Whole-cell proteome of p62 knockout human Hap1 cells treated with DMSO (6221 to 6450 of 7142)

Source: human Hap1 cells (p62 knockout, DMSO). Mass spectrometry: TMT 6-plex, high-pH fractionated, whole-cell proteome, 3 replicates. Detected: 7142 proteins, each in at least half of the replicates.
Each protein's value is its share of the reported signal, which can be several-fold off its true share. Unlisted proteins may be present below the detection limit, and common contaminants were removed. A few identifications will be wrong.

6221. PPCDC [Q96CD2] [9.8 ppm]
6222. TEAD4 [Q15561] [9.8 ppm]
6223. VPS39 [Q96JC1] [9.8 ppm]
6224. RNF166 [Q96A37] [9.8 ppm]
6225. MITD1 [Q8WV92] [9.8 ppm]
6226. ZYG11B [Q9C0D3] [9.8 ppm]
6227. SMG7 [Q92540] [9.7 ppm]
6228. BORCS6 [Q96GS4] [9.7 ppm]
6229. TNFAIP1 [Q13829] [9.7 ppm]
6230. C1orf198 [Q9H425] [9.7 ppm]
6231. PCDHB3/PCDHB2/PCDHB7/… [Q9Y5E6] [9.7 ppm]
6232. ZNF107 [Q9UII5] [9.7 ppm]
6233. METTL1 [Q9UBP6] [9.6 ppm]
6234. TCF7L1 [Q9HCS4] [9.6 ppm]
6235. CIAO3 [Q9H6Q4] [9.6 ppm]
6236. RBMXL1 [Q96E39] [9.6 ppm]
6237. DAB2 [P98082] [9.6 ppm]
6238. ARID1B [Q8NFD5] [9.6 ppm]
6239. FUCA2 [Q9BTY2] [9.6 ppm]
6240. UNC13B [O14795] [9.6 ppm]
6241. ASB6 [Q9NWX5] [9.6 ppm]
6242. ARG2 [P78540] [9.6 ppm]
6243. WDR91 [A4D1P6] [9.5 ppm]
6244. ASXL1 [Q8IXJ9] [9.5 ppm]
6245. ABCB11 [O95342] [9.5 ppm]
6246. MTCL1 [Q9Y4B5] [9.5 ppm]
6247. INO80E [Q8NBZ0] [9.5 ppm]
6248. C6orf47 [O95873] [9.5 ppm]
6249. B4GALT5/B4GALT6 [O43286] [9.5 ppm]
6250. RMI1 [Q9H9A7] [9.5 ppm]
6251. AVL9 [Q8NBF6] [9.5 ppm]
6252. RETREG2 [Q8NC44] [9.5 ppm]
6253. RP9 [Q8TA86] [9.4 ppm]
6254. FURIN [P09958] [9.4 ppm]
6255. SLITRK5 [O94991] [9.4 ppm]
6256. ERCC2 [P18074] [9.4 ppm]
6257. FOXRED2 [Q8IWF2] [9.4 ppm]
6258. PTOV1 [Q86YD1] [9.4 ppm]
6259. SIRT3 [Q9NTG7] [9.3 ppm]
6260. MTIF3 [Q9H2K0] [9.3 ppm]
6261. TBC1D14 [Q9P2M4] [9.3 ppm]
6262. TFB1M [Q8WVM0] [9.3 ppm]
6263. TMEM179B [Q7Z7N9] [9.3 ppm]
6264. RIC8B [Q9NVN3] [9.3 ppm]
6265. POM121 [Q96HA1] [9.3 ppm]
6266. LZTS2 [Q9BRK4] [9.3 ppm]
6267. IFI30 [P13284] [9.3 ppm]
6268. SMARCD3 [Q6STE5] [9.3 ppm]
6269. COL6A2 [P12110] [9.2 ppm]
6270. NABP2 [Q9BQ15] [9.2 ppm]
6271. SLC41A3 [Q96GZ6] [9.2 ppm]
6272. MED19 [A0JLT2] [9.2 ppm]
6273. SNX15 [Q9NRS6] [9.2 ppm]
6274. TMEM208 [Q9BTX3] [9.2 ppm]
6275. NKTR [P30414] [9.2 ppm]
6276. PAAT [Q9H8K7] [9.1 ppm]
6277. COX20 [Q5RI15] [9.1 ppm]
6278. COX7C [P15954] [9.1 ppm]
6279. IPO13 [O94829] [9.1 ppm]
6280. TADA2B [Q86TJ2] [9.1 ppm]
6281. NOTCH1 [P46531] [9.1 ppm]
6282. CHD9 [Q3L8U1] [9.1 ppm]
6283. PIGN [O95427] [9.1 ppm]
6284. SH3RF1 [Q7Z6J0] [9.1 ppm]
6285. CABIN1 [Q9Y6J0] [9.1 ppm]
6286. GCC1 [Q96CN9] [9.1 ppm]
6287. RASA1 [P20936] [9 ppm]
6288. MT-CYB [P00156] [9 ppm]
6289. DENND6A [Q8IWF6] [9 ppm]
6290. ADGRL1 [O94910] [9 ppm]
6291. ATF6 [P18850] [9 ppm]
6292. YAF2 [Q8IY57] [9 ppm]
6293. FRAS1 [Q86XX4] [8.9 ppm]
6294. FYN [P06241] [8.9 ppm]
6295. ANKS1A [Q92625] [8.9 ppm]
6296. TRAPPC6B [Q86SZ2] [8.9 ppm]
6297. PRDM10 [Q9NQV6] [8.9 ppm]
6298. IMPACT [Q9P2X3] [8.9 ppm]
6299. MSL3 [Q8N5Y2] [8.9 ppm]
6300. CDC37L1 [Q7L3B6] [8.9 ppm]
6301. APPL2 [Q8NEU8] [8.9 ppm]
6302. MFSD4B [Q5TF39] [8.9 ppm]
6303. TPST2 [O60704] [8.9 ppm]
6304. MPV17 [P39210] [8.9 ppm]
6305. ARL4C [P56559] [8.9 ppm]
6306. ELFN1 [P0C7U0] [8.8 ppm]
6307. UEVLD [Q8IX04] [8.8 ppm]
6308. DNA2 [P51530] [8.8 ppm]
6309. GAN [Q9H2C0] [8.8 ppm]
6310. SERINC5 [Q86VE9] [8.8 ppm]
6311. TBC1D22A [Q8WUA7] [8.7 ppm]
6312. NMNAT1 [Q9HAN9] [8.7 ppm]
6313. ZRANB3 [Q5FWF4] [8.7 ppm]
6314. ADA [P00813] [8.7 ppm]
6315. TOMM40L [Q969M1] [8.7 ppm]
6316. MAP3K2 [Q9Y2U5] [8.7 ppm]
6317. LDAF1 [Q96B96] [8.6 ppm]
6318. SLC35B1 [P78383] [8.6 ppm]
6319. UPRT [Q96BW1] [8.6 ppm]
6320. PAIP2B [Q9ULR5] [8.6 ppm]
6321. YBEY [P58557] [8.6 ppm]
6322. ZNF317 [Q96PQ6] [8.6 ppm]
6323. SSH3 [Q8TE77] [8.6 ppm]
6324. RGS17 [Q9UGC6] [8.6 ppm]
6325. HMG20B [Q9P0W2] [8.6 ppm]
6326. HEATR5A [Q86XA9] [8.6 ppm]
6327. HDDC3 [Q8N4P3] [8.6 ppm]
6328. LRCH3 [Q96II8] [8.6 ppm]
6329. NUDT19 [A8MXV4] [8.6 ppm]
6330. BABAM2 [Q9NXR7] [8.6 ppm]
6331. GMEB2 [Q9UKD1] [8.6 ppm]
6332. DENND10/DENND10P1 [Q8TCE6] [8.5 ppm]
6333. YEATS2 [Q9ULM3] [8.5 ppm]
6334. SLC38A7 [Q9NVC3] [8.5 ppm]
6335. ULBP2/RAET1G/RAET1L [Q9BZM5] [8.5 ppm]
6336. ARB2A [Q8WUF8] [8.5 ppm]
6337. NAGA [P17050] [8.5 ppm]
6338. FER [P16591] [8.5 ppm]
6339. TMEM120A [Q9BXJ8] [8.5 ppm]
6340. SMG9 [Q9H0W8] [8.4 ppm]
6341. TNRC18 [O15417] [8.4 ppm]
6342. RAB11FIP2 [Q7L804] [8.4 ppm]
6343. AP1S2 [P56377] [8.4 ppm]
6344. LGALS8 [O00214] [8.4 ppm]
6345. ZNF552 [Q9H707] [8.4 ppm]
6346. SQSTM1 [Q13501] [8.4 ppm]
6347. NRGN [Q92686] [8.4 ppm]
6348. TANC1 [Q9C0D5] [8.4 ppm]
6349. CCNT2 [O60583] [8.4 ppm]
6350. SIN3B [O75182] [8.4 ppm]
6351. MCUR1 [Q96AQ8] [8.4 ppm]
6352. SNAPC3 [Q92966] [8.3 ppm]
6353. SESN2 [P58004] [8.3 ppm]
6354. NAT1 [P18440] [8.3 ppm]
6355. LETMD1 [Q6P1Q0] [8.3 ppm]
6356. MCEE [Q96PE7] [8.3 ppm]
6357. SGCB [Q16585] [8.3 ppm]
6358. DOCK11 [Q5JSL3] [8.3 ppm]
6359. TUB [P50607] [8.2 ppm]
6360. TCP11L1 [Q9NUJ3] [8.2 ppm]
6361. CCDC102A [Q96A19] [8.2 ppm]
6362. NAA38 [Q9BRA0] [8.2 ppm]
6363. GMPR [P36959] [8.2 ppm]
6364. PLEKHF2 [Q9H8W4] [8.2 ppm]
6365. ITPRID2 [P28290] [8.1 ppm]
6366. GALNT4 [Q8N4A0] [8.1 ppm]
6367. OMA1 [Q96E52] [8.1 ppm]
6368. CDR2 [Q01850] [8.1 ppm]
6369. TVP23C/TVP23B [Q96ET8] [8.1 ppm]
6370. PRXL2A [Q9BRX8] [8.1 ppm]
6371. GNG4 [P50150] [8 ppm]
6372. STOML1 [Q9UBI4] [8 ppm]
6373. PHC3 [Q8NDX5] [8 ppm]
6374. ZNHIT1 [O43257] [8 ppm]
6375. ZBTB11 [O95625] [8 ppm]
6376. FAM98C [Q17RN3] [7.9 ppm]
6377. PLD6 [Q8N2A8] [7.9 ppm]
6378. SIL1 [Q9H173] [7.9 ppm]
6379. COL18A1 [P39060] [7.9 ppm]
6380. JMJD1C [Q15652] [7.9 ppm]
6381. TRAM2 [Q15035] [7.9 ppm]
6382. RCN3 [Q96D15] [7.9 ppm]
6383. ANAPC16 [Q96DE5] [7.8 ppm]
6384. C2CD2L [O14523] [7.8 ppm]
6385. GAP43 [P17677] [7.8 ppm]
6386. CHL1 [O00533] [7.8 ppm]
6387. TUSC2 [O75896] [7.8 ppm]
6388. KAT6A [Q92794] [7.8 ppm]
6389. ISL2 [Q96A47] [7.8 ppm]
6390. CLK2 [P49760] [7.7 ppm]
6391. CAV2 [P51636] [7.7 ppm]
6392. COPRS [Q9NQ92] [7.7 ppm]
6393. GABRB3 [P28472] [7.7 ppm]
6394. DGKA [P23743] [7.7 ppm]
6395. UBR2 [Q8IWV8] [7.7 ppm]
6396. TERF1 [P54274] [7.7 ppm]
6397. SAV1 [Q9H4B6] [7.7 ppm]
6398. KDM4A [O75164] [7.7 ppm]
6399. ANKRD39 [Q53RE8] [7.7 ppm]
6400. FZD1 [Q9UP38] [7.7 ppm]
6401. ARHGAP8 [P85298] [7.6 ppm]
6402. MTFR1L [Q9H019] [7.6 ppm]
6403. AFF1 [P51825] [7.6 ppm]
6404. BLTP3A [Q6BDS2] [7.6 ppm]
6405. COLGALT2 [Q8IYK4] [7.6 ppm]
6406. LRATD2 [Q96KN1] [7.6 ppm]
6407. TRIM37 [O94972] [7.6 ppm]
6408. DPF3 [Q92784] [7.6 ppm]
6409. WDR37 [Q9Y2I8] [7.6 ppm]
6410. GYG2 [O15488] [7.6 ppm]
6411. ADCK1 [Q86TW2] [7.5 ppm]
6412. RABL2B/RABL2A [Q9UNT1] [7.5 ppm]
6413. PCDHGC3 [Q9UN70] [7.5 ppm]
6414. ATP8A1 [Q9Y2Q0] [7.5 ppm]
6415. CDC25B [P30305] [7.5 ppm]
6416. EEPD1 [Q7L9B9] [7.5 ppm]
6417. OTUD3 [Q5T2D3] [7.5 ppm]
6418. TRAF6 [Q9Y4K3] [7.5 ppm]
6419. CLU [P10909] [7.5 ppm]
6420. PPP1R2/PPP1R2B [P41236] [7.5 ppm]
6421. ZNF618 [Q5T7W0] [7.5 ppm]
6422. B4GALT7 [Q9UBV7] [7.5 ppm]
6423. INO80C [Q6PI98] [7.5 ppm]
6424. MTBP [Q96DY7] [7.5 ppm]
6425. SLC35A5 [Q9BS91] [7.5 ppm]
6426. AFAP1 [Q8N556] [7.4 ppm]
6427. ZFAND2B [Q8WV99] [7.4 ppm]
6428. PIGH [Q14442] [7.4 ppm]
6429. TOMM7 [Q9P0U1] [7.4 ppm]
6430. IFT122 [Q9HBG6] [7.4 ppm]
6431. GPS2 [Q13227] [7.4 ppm]
6432. ARVCF [O00192] [7.4 ppm]
6433. HMBOX1 [Q6NT76] [7.3 ppm]
6434. ATP7B [P35670] [7.3 ppm]
6435. DGCR2 [P98153] [7.3 ppm]
6436. MYADM [Q96S97] [7.3 ppm]
6437. ZNF106 [Q9H2Y7] [7.3 ppm]
6438. FADD [Q13158] [7.2 ppm]
6439. SENP2 [Q9HC62] [7.2 ppm]
6440. DYM [Q7RTS9] [7.2 ppm]
6441. C11orf68 [Q9H3H3] [7.2 ppm]
6442. RAD1 [O60671] [7.1 ppm]
6443. HLA-E [P13747] [7.1 ppm]
6444. OPLAH [O14841] [7.1 ppm]
6445. EME1 [Q96AY2] [7.1 ppm]
6446. PAN3 [Q58A45] [7.1 ppm]
6447. LMBR1 [Q8WVP7] [7.1 ppm]
6448. FBXO28 [Q9NVF7] [7.1 ppm]
6449. STEAP2 [Q8NFT2] [7 ppm]
6450. RPL39P5/RPL39 [Q59GN2] [7 ppm]